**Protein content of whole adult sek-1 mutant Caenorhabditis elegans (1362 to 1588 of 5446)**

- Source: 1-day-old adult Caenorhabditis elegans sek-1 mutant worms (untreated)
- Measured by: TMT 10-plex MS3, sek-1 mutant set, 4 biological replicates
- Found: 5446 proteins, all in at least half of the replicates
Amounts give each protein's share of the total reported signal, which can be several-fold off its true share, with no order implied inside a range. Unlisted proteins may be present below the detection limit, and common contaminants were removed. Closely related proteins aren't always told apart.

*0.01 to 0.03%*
{"gene": "acdh-8", "accession": "Q21243", "protein name": "Acyl CoA DeHydrogenase"}
{"gene": "acin-1", "accession": "P91156", "protein name": "ACINus (Mammalian Apoptotic Chromatin condensation Inducer in the Nucleus) homolog"}
{"gene": "acox-1.1", "accession": "O62140", "protein name": "Acyl-coenzyme A oxidase acox-1.1"}
{"gene": "acs-22", "accession": "Q18916", "protein name": "Fatty Acid CoA Synthetase family"}
{"gene": "adh-1", "accession": "Q17334", "protein name": "Alcohol dehydrogenase 1"}
{"gene": "ain-2", "accession": "H2KY58", "protein name": "ALG-1 INteracting protein"}
{"gene": "alg-1", "accession": "G5EES3", "protein name": "Protein argonaute"}
{"gene": "allo-1", "accession": "Q9U389", "protein name": "Allophagy receptor allo-1"}
{"gene": "ani-2", "accession": "Q09994", "protein name": "Anillin-like protein 2"}
{"gene": "ant-1.3", "accession": "G5EFW8", "protein name": "Adenine Nucleotide Translocator"}
{"gene": "B0238.11", "accession": "O16487", "protein name": "HMG box domain-containing protein"}
{"gene": "B0361.3", "accession": "Q7JPQ6", "protein name": "Uncharacterized protein B0361.3"}
{"gene": "bckd-1b", "accession": "Q93619", "protein name": "Branched Chain Keto acid Dehydrogenase e1 (E1) subunit"}
{"gene": "BE0003N10.1", "accession": "Q965N3", "protein name": "polyribonucleotide nucleotidyltransferase"}
{"gene": "bli-1", "accession": "Q09457", "protein name": "Cuticle collagen bli-1"}
{"gene": "bmk-1", "accession": "G5ECF4", "protein name": "Kinesin-like protein"}
{"gene": "bre-1", "accession": "Q18801", "protein name": "GDP-mannose 4,6 dehydratase 1"}
{"gene": "C01B10.11", "accession": "Q3Y3Z9", "protein name": "DUF7596 domain-containing protein"}
{"gene": "C16A3.5", "accession": "Q18036", "protein name": "NADH dehydrogenase [ubiquinone] 1 beta subcomplex subunit 9"}
{"gene": "C16C10.8", "accession": "Q09464", "protein name": "Uncharacterized protein C16C10.8"}
{"gene": "C17C3.1", "accession": "Q9BIA9", "protein name": "Palmitoyl-CoA hydrolase"}
{"gene": "C24H12.4", "accession": "O17157", "protein name": "RNA helicase"}
{"gene": "C29F5.1", "accession": "Q18310", "protein name": "START domain-containing protein"}
{"gene": "C34E10.10", "accession": "Q95QS4", "protein name": "rRNA-processing protein UTP23 homolog"}
{"gene": "C35D10.1", "accession": "Q8WQG1", "protein name": "ER membrane protein complex subunit 7 homolog"}
{"gene": "C36E6.1", "accession": "Q9BLA0", "protein name": "K Homology domain-containing protein"}
{"gene": "C48B6.2", "accession": "O01513", "protein name": "U3 small nucleolar ribonucleoprotein protein imp3"}
{"gene": "C53H9.2", "accession": "O01826", "protein name": "Large subunit GTPase 1 homolog"}
{"gene": "ccg-1", "accession": "Q9NA39", "protein name": "Conserved Cysteine/Glycine domain protein"}
{"gene": "cchl-1", "accession": "P53703", "protein name": "Probable holocytochrome-c-type synthase"}
{"gene": "cdd-2", "accession": "Q20628", "protein name": "Cytidine deaminase"}
{"gene": "CELE_D1086.11", "accession": "C6KRN4", "protein name": "DUF19 domain-containing protein"}
{"gene": "CELE_F01F1.2", "accession": "Q19093", "protein name": "COX assembly mitochondrial protein"}
{"gene": "CELE_F13B9.1", "accession": "H2KZQ8", "protein name": "Protein transport protein sec16"}
{"gene": "CELE_F32A5.8", "accession": "Q95QH4", "protein name": "DeHydrogenases, Short chain"}
{"gene": "CELE_F38A5.2", "accession": "H2KZA2", "protein name": "TraB domain-containing protein"}
{"gene": "CELE_F44E5.1", "accession": "Q9XU97", "protein name": "ATP synthase subunit e, mitochondrial"}
{"gene": "CELE_F47G9.1", "accession": "Q20546", "protein name": "GOLD domain-containing protein"}
{"gene": "CELE_F49E2.2", "accession": "A6ZJ46", "protein name": "SH3 domain-containing protein"}
{"gene": "CELE_F53H1.4", "accession": "O45075", "protein name": "PHD-type domain-containing protein"}
{"gene": "CELE_F55H12.4", "accession": "P90889", "protein name": "DB domain-containing protein"}
{"gene": "CELE_H05C05.1", "accession": "H2L0A8", "protein name": "RRM domain-containing protein"}
{"gene": "CELE_H34C03.2", "accession": "V6CJY2", "protein name": "Ubiquitin carboxyl-terminal hydrolase"}
{"gene": "CELE_K03E5.2", "accession": "O61848", "protein name": "CaLponIn-liKe proteins"}
{"gene": "CELE_K07A12.1", "accession": "P90919", "protein name": "Nulp1-pending protein"}
{"gene": "CELE_K08D12.3", "accession": "Q966I7", "protein name": "CCHC-type domain-containing protein"}
{"gene": "CELE_R08E5.3", "accession": "O01593", "protein name": "Methyltransferase domain-containing protein"}
{"gene": "CELE_R193.2", "accession": "Q9N5F6", "protein name": "VWFA domain-containing protein"}
{"gene": "CELE_T04A8.7", "accession": "Q22137", "protein name": "1,4-alpha-glucan branching enzyme"}
{"gene": "CELE_T24B8.7", "accession": "G5EG81", "protein name": "Ubiquitin carboxyl-terminal hydrolase"}
{"gene": "CELE_W08E3.2", "accession": "G5EDE4", "protein name": "Protein CASC3"}
{"gene": "CELE_Y48C3A.20", "accession": "Q9U287", "protein name": "tRNA pseudouridine(55) synthase"}
{"gene": "CELE_Y48C3A.3", "accession": "Q9NAG5", "protein name": "Failed axon connections homolog"}
{"gene": "CELE_Y53G8AR.6", "accession": "Q9N3G0", "protein name": "SAP domain-containing protein"}
{"gene": "CELE_Y54E10A.6", "accession": "Q9N3F2", "protein name": "B3/B4 tRNA-binding domain-containing protein"}
{"gene": "CELE_Y56A3A.6", "accession": "Q9U225", "protein name": "WH2 domain-containing protein"}
{"gene": "CELE_Y57A10A.26", "accession": "Q9NA74", "protein name": "GST N-terminal domain-containing protein"}
{"gene": "CELE_Y57G11B.5", "accession": "O18224", "protein name": "DUF19 domain-containing protein"}
{"gene": "CELE_Y59A8B.8", "accession": "Q9NEQ8", "protein name": "Gamma-soluble NSF attachment protein"}
{"gene": "CELE_Y60A3A.9", "accession": "Q9U1Z4", "protein name": "GOLD domain-containing protein"}
{"gene": "CELE_Y65B4A.8", "accession": "Q9BL56", "protein name": "Cytidyltransferase-like domain-containing protein"}
{"gene": "CELE_Y66D12A.19", "accession": "Q95PZ6", "protein name": "ArgoN domain-containing protein"}
{"gene": "CELE_Y73E7A.2", "accession": "Q9GUM5", "protein name": "Protein BFR2"}
{"gene": "CELE_Y92H12A.5", "accession": "W6RTG0", "protein name": "tRNA (32-2'-O)-methyltransferase regulator THADA"}
{"gene": "CELE_ZK1320.9", "accession": "Q09657", "protein name": "Acetyl-CoA hydrolase"}
{"gene": "CELE_ZK829.7", "accession": "Q23624", "protein name": "Enoyl reductase (ER) domain-containing protein"}
{"gene": "cgp-1", "accession": "Q18905", "protein name": "GTP-binding protein cgp-1"}
{"gene": "clh-1", "accession": "Q22833", "protein name": "Chloride channel protein"}
{"gene": "cmd-1", "accession": "O16305", "protein name": "Calmodulin"}
{"gene": "cogc-1", "accession": "G5EE66", "protein name": "Conserved oligomeric Golgi complex subunit 1"}
{"gene": "cogc-5", "accession": "P91151", "protein name": "Conserved Oligomeric Golgi (COG) Component"}
{"gene": "col-106", "accession": "Q8MXT6", "protein name": "COLlagen"}
{"gene": "coq-4", "accession": "P91428", "protein name": "Ubiquinone biosynthesis protein coq-4, mitochondrial"}
{"gene": "cox-6A", "accession": "Q20779", "protein name": "Cytochrome c oxidase subunit 6A, mitochondrial"}
{"gene": "cpr-5", "accession": "P43509", "protein name": "Cathepsin B-like cysteine proteinase 5"}
{"gene": "cpt-1", "accession": "Q9U2F2", "protein name": "Carnitine Palmitoyl Transferase"}
{"gene": "cpt-5", "accession": "G5EG54", "protein name": "Carnitine Palmitoyl Transferase"}
{"gene": "csn-4", "accession": "Q9N359", "protein name": "COP9 signalosome complex subunit 4"}
{"gene": "ctc-2", "accession": "P24894", "protein name": "Cytochrome c oxidase subunit 2"}
{"gene": "ctsa-3.1", "accession": "P52716", "protein name": "Serine carboxypeptidase ctsa-3.1"}
{"gene": "dcaf-1", "accession": "Q21106", "protein name": "DDB1- and CUL4-associated factor homolog 1"}
{"gene": "dcp-66", "accession": "G5ED89", "protein name": "Transcription factor dcp-66"}
{"gene": "ddx-23", "accession": "Q95QN2", "protein name": "DEAD boX helicase homolog"}
{"gene": "decr-1.1", "accession": "Q93761", "protein name": "Uncharacterized oxidoreductase F53C11.3"}
{"gene": "dhp-2", "accession": "Q18677", "protein name": "Dihydropyrimidinase 2"}
{"gene": "dhs-1", "accession": "P91013", "protein name": "DeHydrogenases, Short chain"}
{"gene": "dhs-14", "accession": "Q9N5G3", "protein name": "DeHydrogenases, Short chain"}
{"gene": "dif-1", "accession": "Q27257", "protein name": "Protein dif-1"}
{"gene": "dohh-1", "accession": "Q17949", "protein name": "Deoxyhypusine hydroxylase"}
{"gene": "dpf-5", "accession": "Q9TYX1", "protein name": "Dipeptidyl Peptidase Four (IV) family"}
{"gene": "dpy-30", "accession": "Q10661", "protein name": "Dosage compensation protein dpy-30"}
{"gene": "drh-1", "accession": "G5EDI8", "protein name": "Dicer-related helicase"}
{"gene": "drh-3", "accession": "Q93413", "protein name": "Dicer Related Helicase"}
{"gene": "ebp-2", "accession": "Q9XXA2", "protein name": "Microtubule End Binding Protein"}
{"gene": "ehbp-1", "accession": "G5ECW3", "protein name": "EH (Eps-15-homology) domain Binding Protein family"}
{"gene": "eif-1.a", "accession": "Q9TXU7", "protein name": "Eukaryotic Initiation Factor"}
{"gene": "eif-2beta", "accession": "Q21230", "protein name": "Eukaryotic translation initiation factor 2 subunit 2"}
{"gene": "eif-3.F", "accession": "Q18967", "protein name": "Eukaryotic translation initiation factor 3 subunit F"}
{"gene": "ekl-6", "accession": "Q22528", "protein name": "RTP1_C1 domain-containing protein"}
{"gene": "emc-2", "accession": "O76630", "protein name": "EMC Endoplasmic Membrane protein Complex (Yeast EMC) homolog"}
{"gene": "ensa-1", "accession": "Q9XU56", "protein name": "ENdoSulfine Alpha"}
{"gene": "ergo-1", "accession": "O61931", "protein name": "Piwi-like protein ergo-1"}
{"gene": "exc-4", "accession": "Q8WQA4", "protein name": "Chloride intracellular channel exc-4"}
{"gene": "F10G2.1", "accession": "Q22957", "protein name": "UPF0376 protein F10G2.1"}
{"gene": "F26H9.5", "accession": "P91856", "protein name": "Probable phosphoserine aminotransferase"}
{"gene": "F42A8.1", "accession": "Q09321", "protein name": "Uncharacterized protein F42A8.1"}
{"gene": "F46F11.1", "accession": "P91309", "protein name": "Inositol hexakisphosphate and diphosphoinositol-pentakisphosphate kinase"}
{"gene": "F52C9.3", "accession": "Q10123", "protein name": "Uncharacterized protein F52C9.3"}
{"gene": "F54F2.9", "accession": "P34454", "protein name": "Uncharacterized protein F54F2.9"}
{"gene": "F56F10.1", "accession": "P90893", "protein name": "Putative serine protease F56F10.1"}
{"gene": "far-6", "accession": "Q9XUB7", "protein name": "Fatty Acid/Retinol binding protein"}
{"gene": "fipr-21", "accession": "Q20277", "protein name": "FIP (Fungus-Induced Protein) Related"}
{"gene": "fnta-1", "accession": "O44501", "protein name": "FarNesylTransferase, Alpha subunit"}
{"gene": "fzo-1", "accession": "Q23424", "protein name": "Transmembrane GTPase fzo-1"}
{"gene": "gas-1", "accession": "Q93873", "protein name": "Probable NADH dehydrogenase [ubiquinone] iron-sulfur protein 2, mitochondrial"}
{"gene": "gcsh-2", "accession": "Q20634", "protein name": "Glycine cleavage system H protein"}
{"gene": "glh-2", "accession": "Q966L9", "protein name": "ATP-dependent RNA helicase glh-2"}
{"gene": "glt-1", "accession": "Q10901", "protein name": "Excitatory amino acid transporter"}
{"gene": "gly-3", "accession": "P34678", "protein name": "Polypeptide N-acetylgalactosaminyltransferase 3"}
{"gene": "goa-1", "accession": "P51875", "protein name": "Guanine nucleotide-binding protein G(o) subunit alpha"}
{"gene": "gop-3", "accession": "P46576", "protein name": "SAM50-like protein gop-3"}
{"gene": "grd-3", "accession": "Q9TYW7", "protein name": "GRounDhog (Hedgehog-like family)"}
{"gene": "gst-36", "accession": "Q09607", "protein name": "Probable glutathione S-transferase gst-36"}
{"gene": "his-4", "accession": "Q27894", "protein name": "Histone H2B 2"}
{"gene": "hmg-1.1", "accession": "G5EFV4", "protein name": "HMG box domain-containing protein"}
{"gene": "hmg-11", "accession": "G5EEL9", "protein name": "HMG"}
{"gene": "hpo-32", "accession": "P91017", "protein name": "Remorin_C domain-containing protein"}
{"gene": "hum-5", "accession": "G5ECZ0", "protein name": "Heavy chain, Unconventional Myosin"}
{"gene": "iff-1", "accession": "P34563", "protein name": "Eukaryotic translation initiation factor 5A-1"}
{"gene": "istr-1", "accession": "G5ECX8", "protein name": "Increased Sodium Tolerance Related"}
{"gene": "isy-1", "accession": "Q20716", "protein name": "Protein isy-1"}
{"gene": "jph-1", "accession": "Q22667", "protein name": "JunctoPHilin"}
{"gene": "K12H4.7", "accession": "P34528", "protein name": "Putative serine protease K12H4.7"}
{"gene": "kcc-2", "accession": "H2KZC3", "protein name": "K+/Cl-Cotransporter"}
{"gene": "lars-2", "accession": "Q23511", "protein name": "Leucyl Amino-acyl tRNA Synthetase"}
{"gene": "let-611", "accession": "Q8IG67", "protein name": "DNA-directed RNA polymerase III subunit RPC3"}
{"gene": "lin-5", "accession": "P45970", "protein name": "Spindle apparatus protein lin-5"}
{"gene": "lpd-9", "accession": "Q22641", "protein name": "LiPid Depleted"}
{"gene": "mce-1", "accession": "G5EEG4", "protein name": "Methylmalonyl-CoA Epimerase"}
{"gene": "mct-3", "accession": "Q93896", "protein name": "MonoCarboxylate Transporter family"}
{"gene": "mel-28", "accession": "Q18508", "protein name": "Protein mel-28"}
{"gene": "moc-3", "accession": "O44510", "protein name": "Adenylyltransferase and sulfurtransferase MOCS3"}
{"gene": "mog-4", "accession": "O45244", "protein name": "Probable pre-mRNA-splicing factor ATP-dependent RNA helicase mog-4"}
{"gene": "moma-1", "accession": "Q21154", "protein name": "MICOS complex subunit MIC27"}
{"gene": "mrpl-14", "accession": "Q20430", "protein name": "Mitochondrial Ribosomal Protein, Large"}
{"gene": "mrpl-2", "accession": "O45110", "protein name": "Mitochondrial Ribosomal Protein, Large"}
{"gene": "mrpl-44", "accession": "P34384", "protein name": "Large ribosomal subunit protein mL44"}
{"gene": "mrpl-54", "accession": "O17839", "protein name": "Mitochondrial Ribosomal Protein, Large"}
{"gene": "mrps-15", "accession": "Q9NAP9", "protein name": "Small ribosomal subunit protein uS15m"}
{"gene": "mrps-18C", "accession": "P49404", "protein name": "Large ribosomal subunit protein uL3m"}
{"gene": "mrps-2", "accession": "O17004", "protein name": "Mitochondrial Ribosomal Protein, Small"}
{"gene": "mrps-25", "accession": "Q9N361", "protein name": "Small ribosomal subunit protein mS25"}
{"gene": "mrps-31", "accession": "Q09261", "protein name": "Small ribosomal subunit protein mS31"}
{"gene": "mtch-1", "accession": "H2KYJ5", "protein name": "MiTochondrial Carrier Homolog"}
{"gene": "mthf-1", "accession": "Q17693", "protein name": "Probable methylenetetrahydrofolate reductase (NADPH)"}
{"gene": "ndua-12", "accession": "Q9N2W7", "protein name": "Probable NADH dehydrogenase [ubiquinone] 1 alpha subcomplex subunit 12"}
{"gene": "nex-2", "accession": "Q27512", "protein name": "Annexin"}
{"gene": "noah-2", "accession": "Q9XUE5", "protein name": "NOmpA Homolog (Drosophila nompA: no mechanoreceptor potential A)"}
{"gene": "nol-10", "accession": "Q19974", "protein name": "NucleOLar protein"}
{"gene": "npl-4.1", "accession": "H2KYU6", "protein name": "Nuclear protein localization protein 4 homolog 1"}
{"gene": "npp-11", "accession": "O01576", "protein name": "Nuclear Pore complex Protein"}
{"gene": "npp-2", "accession": "Q22078", "protein name": "Nuclear Pore complex Protein"}
{"gene": "npp-3", "accession": "Q21436", "protein name": "Nuclear Pore complex Protein"}
{"gene": "nprt-1", "accession": "Q95XX1", "protein name": "Nicotinate phosphoribosyltransferase"}
{"gene": "ntl-9", "accession": "Q18224", "protein name": "NOT-Like (Yeast CCR4/NOT complex component)"}
{"gene": "nubp-1", "accession": "Q93459", "protein name": "Cytosolic Fe-S cluster assembly factor NUBP1 homolog"}
{"gene": "pat-4", "accession": "Q9TZC4", "protein name": "Integrin-linked protein kinase homolog pat-4"}
{"gene": "pat-6", "accession": "O16785", "protein name": "Paralyzed arrest at two-fold protein 6"}
{"gene": "pbs-1", "accession": "Q966I8", "protein name": "Proteasome subunit beta type"}
{"gene": "pdhk-2", "accession": "Q02332", "protein name": "Probable [pyruvate dehydrogenase (acetyl-transferring)] kinase, mitochondrial"}
{"gene": "pfas-1", "accession": "Q19311", "protein name": "Probable phosphoribosylformylglycinamidine synthase"}
{"gene": "pfd-1", "accession": "Q17827", "protein name": "Probable prefoldin subunit 1"}
{"gene": "pfd-4", "accession": "Q17435", "protein name": "Probable prefoldin subunit 4"}
{"gene": "pfn-2", "accession": "Q20025", "protein name": "Profilin-2"}
{"gene": "pho-1", "accession": "Q19076", "protein name": "Intestinal acid phosphatase"}
{"gene": "ppfr-1", "accession": "G5ECH5", "protein name": "Serine/threonine-protein phosphatase 4 regulatory subunit 1"}
{"gene": "pps-1", "accession": "A0A061AE05", "protein name": "Bifunctional 3'-phosphoadenosine 5'-phosphosulfate synthase pps-1"}
{"gene": "pro-1", "accession": "Q22006", "protein name": "Pre-rRNA-processing protein pro-1"}
{"gene": "ptps-1", "accession": "O02058", "protein name": "Putative 6-pyruvoyl tetrahydrobiopterin synthase"}
{"gene": "ptrn-1", "accession": "U4PAZ9", "protein name": "Patronin (microtubule-binding protein) homolog"}
{"gene": "rab-35", "accession": "Q9U2C3", "protein name": "RAB family"}
{"gene": "rab-7", "accession": "Q23146", "protein name": "RAB family"}
{"gene": "ran-4", "accession": "Q21735", "protein name": "Probable nuclear transport factor 2"}
{"gene": "rbc-1", "accession": "J7S122", "protein name": "RaBConnectin related"}
{"gene": "rha-2", "accession": "P34305", "protein name": "Putative ATP-dependent RNA helicase rha-2"}
{"gene": "rpb-5", "accession": "Q9N5K2", "protein name": "DNA-directed RNA polymerases I, II, and III subunit RPABC1"}
{"gene": "rpc-2", "accession": "Q27492", "protein name": "DNA-directed RNA polymerase subunit beta"}
{"gene": "rps-24", "accession": "Q1XFY9", "protein name": "Ribosomal Protein, Small subunit"}
{"gene": "rps-28", "accession": "Q95Y04", "protein name": "Small ribosomal subunit protein eS28"}
{"gene": "rskn-2", "accession": "Q18846", "protein name": "Putative ribosomal protein S6 kinase alpha-2"}
{"gene": "sacy-1", "accession": "Q9N5K1", "protein name": "Suppressor of ACY-4 sterility"}
{"gene": "scc-2", "accession": "Q95XZ5", "protein name": "Nipped-B-like protein scc-2"}
{"gene": "spl-1", "accession": "Q9Y194", "protein name": "Sphingosine-1-phosphate lyase"}
{"gene": "sql-1", "accession": "D0Z5P0", "protein name": "Suppressor of gpa-3QL dye-filling defect"}
{"gene": "srap-1", "accession": "G5ECB4", "protein name": "Serine Rich Adhesion Protein-like"}
{"gene": "swsn-2.2", "accession": "O02101", "protein name": "SWI/SNF chromatin-remodeling accessory subunit 2"}
{"gene": "tag-18", "accession": "Q22508", "protein name": "Uncharacterized protein"}
{"gene": "tag-250", "accession": "P34344", "protein name": "Putative protein tag-250"}
{"gene": "tbh-1", "accession": "Q9XTQ6", "protein name": "Tyramine beta-hydroxylase"}
{"gene": "tiar-2", "accession": "Q9U2F5", "protein name": "TIA-1/TIAL RNA binding protein homolog"}
{"gene": "timm-23", "accession": "Q9XVQ2", "protein name": "Translocase, Inner Mitochondrial Membrane"}
{"gene": "tin-10", "accession": "Q9Y0V6", "protein name": "Mitochondrial import inner membrane translocase subunit Tim10"}
{"gene": "tnc-2", "accession": "Q09665", "protein name": "Troponin C, isoform 2"}
{"gene": "trd-1", "accession": "P41842", "protein name": "Tetratricopeptide repeat-containing protein trd-1"}
{"gene": "tsr-1", "accession": "O17244", "protein name": "Transporter of SR proteins"}
{"gene": "ttll-5", "accession": "E9P886", "protein name": "Tubulin polyglutamylase ttll-5"}
{"gene": "ttr-15", "accession": "Q22288", "protein name": "Transthyretin-like protein 15"}
{"gene": "ttr-16", "accession": "P55955", "protein name": "Transthyretin-like protein 16"}
{"gene": "ttr-30", "accession": "Q22341", "protein name": "TransThyretin-Related family domain"}
{"gene": "ttr-51", "accession": "O62289", "protein name": "TransThyretin-Related family domain"}
{"gene": "ttx-7", "accession": "Q19420", "protein name": "Inositol monophosphatase ttx-7"}
{"gene": "uev-1", "accession": "O45495", "protein name": "Ubiquitin-conjugating enzyme E2 variant 1"}
{"gene": "ufm-1", "accession": "P34661", "protein name": "Ubiquitin-fold modifier 1"}
{"gene": "ugt-46", "accession": "Q10941", "protein name": "Putative UDP-glucuronosyltransferase ugt-46"}
{"gene": "unc-132", "accession": "Q95ZK4", "protein name": "NadR/Ttd14 AAA domain-containing protein"}
{"gene": "unc-18", "accession": "P34815", "protein name": "Acetylcholine regulator unc-18"}
{"gene": "unc-33", "accession": "Q01630", "protein name": "Protein unc-33"}
{"gene": "unc-61", "accession": "Q8I4C9", "protein name": "Septin-type G domain-containing protein"}
{"gene": "uri-1", "accession": "Q966M4", "protein name": "URI (Unconventional prefoldin RPB5 Interactor) homolog"}
{"gene": "vpr-1", "accession": "O44782", "protein name": "Major sperm protein"}
{"gene": "vps-32.1", "accession": "Q18886", "protein name": "Related to yeast Vacuolar Protein Sorting factor"}
{"gene": "xpo-3", "accession": "W6RQY2", "protein name": "EXPOrtin (Nuclear export receptor)"}
{"gene": "Y37D8A.2", "accession": "Q9XWV2", "protein name": "Putative phospholipase B-like 1"}
{"gene": "Y48B6A.1", "accession": "Q9U2A9", "protein name": "Ribosome biogenesis protein BOP1 homolog"}
{"gene": "zhit-3", "accession": "Q23644", "protein name": "Zinc finger, HIT-type"}
{"gene": "ZK795.3", "accession": "O62518", "protein name": "Brix domain-containing protein ZK795.3"}
{"gene": "ztf-7", "accession": "Q20448", "protein name": "Zinc finger protein ztf-7"}